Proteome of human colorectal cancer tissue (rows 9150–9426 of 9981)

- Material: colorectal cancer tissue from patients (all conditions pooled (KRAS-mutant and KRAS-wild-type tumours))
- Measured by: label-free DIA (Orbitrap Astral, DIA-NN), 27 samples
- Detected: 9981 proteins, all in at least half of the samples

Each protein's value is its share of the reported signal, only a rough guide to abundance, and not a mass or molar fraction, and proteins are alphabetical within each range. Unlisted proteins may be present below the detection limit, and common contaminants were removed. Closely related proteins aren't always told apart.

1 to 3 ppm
- AASDH
- ABCG2
- ABHD2
- ABLIM3
- ADCY7
- ADGRF5
- ADGRG6
- ADGRL3
- ADGRL4
- AJUBA
- ALKBH1
- ALKBH2
- ALPI
- ALS2
- AMOT
- ANKRD39
- ANTKMT
- ARAP2
- AREG
- ARHGAP39
- ARID3B
- ARRDC3
- ATP13A2
- AVIL
- BANK1
- BBS1
- BBS7
- BLTP1
- BTBD10
- C15orf39
- CABLES1
- CACNA2D2
- CACNB2
- CADM2
- CCDC117
- CCDC149
- CCDC61
- CCDC69
- CD19
- CD226
- CD247
- CD72
- CDC25C
- CDR2
- CEL
- CENPH
- CENPQ
- CENPS
- CENPU
- CEP120
- CEP350
- CEP78
- CERCAM
- CHD9
- CHFR
- CLMP
- CLUAP1
- CNEP1R1
- COA8
- DACT3
- DDX11L8
- DDX60L
- DEFA4
- DLGAP5
- DMWD
- DPY19L4
- DTWD1
- EEF2KMT
- ENPP6
- ENTPD7
- ENTPD8
- EPHA4
- EPHX4
- ERCC8
- ERICH5
- ERVK3-1
- ESCO2
- EXOC3L4
- F7
- FADS2
- FAHD2B
- FBXL4
- FBXO21
- FBXO9
- FBXW2
- FCGR3B
- FEM1B
- FKBP1B
- FKBPL
- FKTN
- FOXA2
- GBP3
- GFAP
- GNA15
- GPAM
- GPR68
- GPSM3
- GRIA1
- GSTM5
- GZMM
- HERC5
- HLA-DOB
- HMBOX1
- HOXA10
- HOXB9
- HRH1
- HSPBAP1
- IFI44
- IFI44L
- IFT56
- IFT57
- IGFBP6
- IGHV1-8
- IGHV3-20
- IL13RA1
- IRF1
- ITGB8
- ITPRIPL2
- KANSL3
- KIF20A
- KITLG
- KLF13
- L3MBTL2
- LAX1
- LGR4
- LRMDA
- LRP5
- LRRC42
- LTO1
- MADCAM1
- MAP3K8
- MAP4K2
- MAPDA
- MAST4
- MASTL
- MBD4
- MDM1
- MED26
- METAP1D
- MPDZ
- MPPE1
- MT1F
- MTRFR
- MTSS2
- N4BP2L2
- NAT2
- NEFL
- NEFM
- NFATC1
- NFATC3
- NIPSNAP3B
- NLRC5
- NR2C1
- NSUN3
- NTAQ1
- OIP5
- OLR1
- OSCP1
- P2RX7
- PCDHGC3
- PCGF5
- PDK4
- PHF11
- PHF12
- PHF21A
- PIAS4
- PIGH
- PLA2G12A
- PLA2G1B
- PLAC9
- PLCL1
- PLXDC1
- PPP1R16A
- PRDM2
- PRKCH
- PRKD1
- PRKD3
- PRR11
- PRR5L
- PTN
- PTP4A3
- PTPN13
- PWWP2B
- R3HDM2
- RAB11FIP3
- RAB15
- RAD54L2
- RETREG2
- RHBDD3
- RHOBTB3
- RHOD
- RHOH
- RHOQ
- RIC8B
- RNF10
- RNF128
- RNF141
- RNF34
- ROR1
- RPAP2
- RTP4
- RUBCN
- RWDD2B
- SAC3D1
- SACS
- SAMD12
- SCARA5
- SCG5
- SDCCAG8
- SEC16B
- SEMA5A
- SETD1B
- SGMS1
- SGSM1
- SH3BP5L
- SHROOM4
- SIGLEC10
- SKA1
- SLC15A3
- SLC1A1
- SLC39A1
- SLC39A3
- SLCO4A1
- SP6
- SPATA2
- SPHK1
- SPP1
- SREBF2
- SS18L2
- STK35
- STRIP2
- SUPT3H
- SYN1
- SYN2
- TAFAZZIN
- TBX3
- TCTN2
- TCTN3
- TEPSIN
- TFPT
- TLCD2
- TLR1
- TLR8
- TMEM200A
- TMEM219
- TNFRSF17
- TOP3A
- TPST1
- TRAF3IP1
- TRIM59
- TRPA1
- TSEN2
- UBASH3A
- UBXN10
- UBXN8
- UNC5B
- USP42
- UVSSA
- WDFY2
- WDR54
- WNT5B
- WWC1
- WWTR1
- YDJC
- YY1AP1
- ZBTB4
- ZBTB9
- ZCCHC4
- ZCCHC7
- ZFAND3
- ZIM2
- ZNF131
- ZNF277
- ZNF281
- ZNF292
- ZNF512B
- ZNF652